**Inositol hexakisphosphate and diphosphoinositol-pentakisphosphate kinase 1 (Ppip5k1) in Mus musculus**

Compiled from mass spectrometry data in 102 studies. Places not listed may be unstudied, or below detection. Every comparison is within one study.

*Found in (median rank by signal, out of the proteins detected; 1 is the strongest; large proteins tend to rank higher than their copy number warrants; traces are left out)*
* thalamus; no. 2300 of 8800 (1 study)
* cortical GFP-negative cells; no. 1900 of 4700 (1 study)
* nucleus accumbens; no. 2200 of 5400 (1 study)
* striatum; no. 2600 of 7200 (4 studies, 2300 to 4400)
* soleus muscle; no. 2200 of 4900 (4 studies, 1400 to 2800)
* skeletal muscle; no. 2100 of 3800 (1 study)
* midbrain; no. 2400 of 5100 (1 study)
* cerebral cortex; no. 2900 of 6900 (4 studies, 2300 to 4600)
* muscle; no. 2100 of 3500 (1 study)
* diaphragm; no. 2800 of 6100 (1 study)
* prefrontal cortex; no. 2700 of 5600 (4 studies, 2000 to 3100)
* brain; no. 2900 of 6000 (22 studies, middle half 2500 to 3400)
* retina; no. 3200 of 6700 (4 studies, 1000 to 4100)
* gastrocnemius muscle; no. 2500 of 4100 (3 studies, 280 to 3500)
* quadriceps muscle; no. 2600 of 4000 (1 study)
* subcutaneous adipose tissue; no. 3900 of 8700 (1 study)
* heart; no. 2900 of 4900 (4 studies, 1100 to 4300)
* pancreatic islets; no. 3800 of 8500 (2 studies, 3700 to 4000)
* kidney; no. 4300 of 11000 (1 study)
* visceral adipose tissue; no. 3900 of 8700 (1 study)
* hypothalamus; no. 3500 of 6700 (4 studies, 2100 to 3800)
* hippocampus; no. 3200 of 5700 (12 studies, middle half 2500 to 3600)
* cerebellum; no. 3500 of 6300 (2 studies, 3400 to 3700)
* left ventricle; no. 3200 of 5100 (2 studies, 3000 to 3500)
* right ventricle; no. 3200 of 4900 (1 study)
* colon; no. 4300 of 8800 (1 study)
* neural retina; no. 3700 of 6200 (2 studies, 3400 to 3900)
* liver; no. 4100 of 8000 (2 studies, 3600 to 4700)
* epididymal white adipose tissue; no. 4100 of 6700 (2 studies, 4000 to 4100)
* adipose tissue; no. 4000 of 6500 (1 study)
* brown adipose tissue; no. 3900 of 6000 (4 studies, 2300 to 4000)
* cortex; no. 4200 of 6700 (1 study)
* podocytes; no. 4900 of 7400 (1 study)
* kidney glomerulus; no. 5600 of 8800 (1 study)
* thoracic aorta; no. 5400 of 7900 (1 study)
* intestine; no. 5400 of 8000 (1 study)
* primary neurons; no. 5800 of 9200 (1 study)
* glomeruli; no. 6200 of 9700 (1 study)

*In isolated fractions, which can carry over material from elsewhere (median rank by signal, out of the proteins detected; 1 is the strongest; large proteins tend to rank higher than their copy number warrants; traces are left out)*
* cerebral cortex, cytosol; no. 2400 of 8200 (1 study)
* cerebral cortex, synaptoneurosomes; no. 2400 of 8600 (1 study)

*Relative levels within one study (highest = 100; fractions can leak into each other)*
* brain 100, kidney 50, liver 41

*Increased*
* splenic CD23+ B cells from mice, purified and stimulated in vitro | TLR9 ligand added vs none, in wild-type B cells stimulated with anti-IgM and anti-CD40 | 1.5× (n=4)
* splenic CD23+ B cells from mice, purified and stimulated in vitro | TLR9 ligand added vs none, in Rock1 knockout B cells stimulated with anti-IgM and anti-CD40 | 1.6× (n=4)
* brain of C57BL/6J mice | 4 weeks vs 1 week of age | 3.6× (n=9)
* mouse EPP2 pancreatic cancer cells with doxycycline-induced Cas9 | Ctu1 knockout vs control, both with 50 nM rapamycin | 1.7× (n=5)
* mouse EPP2 pancreatic cancer cells with doxycycline-induced Cas9 | Elp3 knockout vs control, both with 50 nM rapamycin | 2× (n=5)
* decellularized extracellular matrix of heart tissue from mice | aged (24 months) vs young (2 months) | 1.8× (n=3)
* kidney of C57BL/6J mice | 4 weeks vs 1 week of age | 2.5× (n=10)
* liver of male C57BL/6 mice | NPLC0393 vs no NPLC0393, both with CCl4 | 1.7× (n=3)
* sorted male germ cells from mouse testis | zygotene vs leptotene spermatocytes | quantified only in Zygotene (n=3)

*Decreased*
* EpCAM+ colonic epithelial cells sorted from distal colon of C57BL/6 mice | wild-type C. rodentium-attached cells (6 dpi) vs uninfected | 1.9× (n=3)
* EpCAM+ colonic epithelial cells sorted from distal colon of C57BL/6 mice | CRM12 C. rodentium-attached cells (6 dpi) vs uninfected | 2.1× (n=3)
* medium conditioned for 24 h by gonadal white adipose tissue adipocytes from high-fat-diet-fed mice | medium from Atg7 knockout adipocytes vs medium from wild type adipocytes, both on high-fat diet | 3.1× (n=4)
* NP-40 soluble fraction of left ventricles of 14-17 week old mice | Rbm20 P635L knock-in vs wild type | 1.4× (n=6)
* NP-40 soluble fraction of left ventricles of 14-17 week old mice | Rbm20 R636Q knock-in vs wild type | 1.4× (n=6)
* liver of male C57BL/6 mice | CCl4 vs olive oil control | 1.3× (n=3)

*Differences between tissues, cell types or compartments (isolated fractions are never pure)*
* Mus musculus | cerebellum vs frontal cortex | 1.6× lower (n=8)
* Mus musculus | GFP-positive interneurons vs GFP-negative cells, both sham | 2.6× higher (n=6)
* Mus musculus | kidney vs brain | 2× lower (n=2)
* Mus musculus | liver vs brain | 2.5× lower (n=2)

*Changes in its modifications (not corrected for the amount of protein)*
* S1147 phosphorylation (A2ARP1): mouse 3T3-L1 adipocytes differentiated in culture | dexamethasone vs untreated, both insulin-stimulated | 2.3× lower (n=4)
* S1147 phosphorylation (A2ARP1): mouse 3T3-L1 adipocytes differentiated in culture | TNF vs untreated, both insulin-stimulated | 1.5× lower (n=4)
* S1147 phosphorylation (A2ARP1): mouse 3T3-L1 adipocytes differentiated in culture | dexamethasone vs untreated, both unstimulated | 2.3× lower (n=4)
* S1147 phosphorylation (A2ARP1): mouse 3T3-L1 adipocytes differentiated in culture | TNF vs untreated, both unstimulated | 1.7× lower (n=4)
* S1234 phosphorylation (A2ARP1): Erk1-knockout, Erk2-null mouse embryonic stem cells expressing analogue-sensitive Erk2 Q103A and inducible cRAF-ErT2 | 4OHT induction of cRAF-ErT2 (2 h) vs non-induced, both with DMSO | 1.9× higher (n=3)
* S939 phosphorylation (A2ARP1): mouse 3T3-L1 adipocytes differentiated in culture | chronic insulin vs untreated, both insulin-stimulated | 1.8× lower (n=4)
* S939 phosphorylation (A2ARP1): mouse 3T3-L1 adipocytes differentiated in culture | antimycin A vs untreated, both insulin-stimulated | 2.2× higher (n=4)
* S939 phosphorylation (A2ARP1): mouse 3T3-L1 adipocytes differentiated in culture | chronic insulin vs untreated, both unstimulated | 2.3× lower (n=4)
* S939 phosphorylation (A2ARP1): mouse 3T3-L1 adipocytes differentiated in culture | antimycin A vs untreated, both unstimulated | 1.8× higher (n=4)
* S939 phosphorylation (A2ARP1): mouse Ba/F3 pro-B cells expressing JAK2 | EPO vs untreated, wild-type JAK2 | 2× lower (n=4)
* S939 phosphorylation (A2ARP1): mouse Ba/F3 pro-B cells expressing JAK2 | ruxolitinib and EPO vs EPO alone, wild-type JAK2 | 1.8× higher (n=4)
* S939 phosphorylation (A2ARP1): mouse Ba/F3 pro-B cells expressing JAK2 V617F | MEK inhibitor vs DMSO | quantified only in MEK inhibitor (n=4)
* S959 phosphorylation (A2ARP1): 3T3-L1 adipocytes differentiated in culture from fibroblasts | insulin stimulation vs no insulin, both untreated | 1.6× higher (n=4)
* S959 phosphorylation (A2ARP1): mouse 3T3-L1 adipocytes differentiated in culture | chronic insulin vs untreated, both insulin-stimulated | 2.4× lower (n=4)
* S959 phosphorylation (A2ARP1): mouse 3T3-L1 adipocytes differentiated in culture | dexamethasone vs untreated, both insulin-stimulated | 2.1× lower (n=4)
* S959 phosphorylation (A2ARP1): mouse 3T3-L1 adipocytes differentiated in culture | TNF vs untreated, both insulin-stimulated | 1.6× lower (n=4)
* S959 phosphorylation (A2ARP1): mouse 3T3-L1 adipocytes differentiated in culture | dexamethasone vs untreated, both unstimulated | 2× lower (n=4)
* S959 phosphorylation (A2ARP1): ULK1/ULK2 double knockout mouse embryonic fibroblasts | HBSS starvation (1 h) vs fed DMEM, in ULK1-re-expressing cells | 1.6× higher (n=5)
* S959 phosphorylation (A2ARP1): mouse embryonic stem cells (E14TG2a) differentiated towards epiblast-like cells | 72 h of epiblast-like cell induction vs untreated | quantified only in 0 min (n=4)
* S959 phosphorylation (A2ARP1): cultured hippocampal neurons from mouse embryos (DIV21) | high KCl (56 mM, 5 min) vs low KCl (5.6 mM, 5 min) | 1.7× lower (n=4)
* T958 phosphorylation (A2ARP1): mouse 3T3-L1 adipocytes differentiated in culture | chronic insulin vs untreated, both insulin-stimulated | 2.4× lower (n=4)
* T958 phosphorylation (A2ARP1): mouse 3T3-L1 adipocytes differentiated in culture | dexamethasone vs untreated, both insulin-stimulated | 2.1× lower (n=4)
* T958 phosphorylation (A2ARP1): mouse 3T3-L1 adipocytes differentiated in culture | TNF vs untreated, both insulin-stimulated | 1.5× lower (n=4)
* T958 phosphorylation (A2ARP1): mouse 3T3-L1 adipocytes differentiated in culture | dexamethasone vs untreated, both unstimulated | 2× lower (n=4)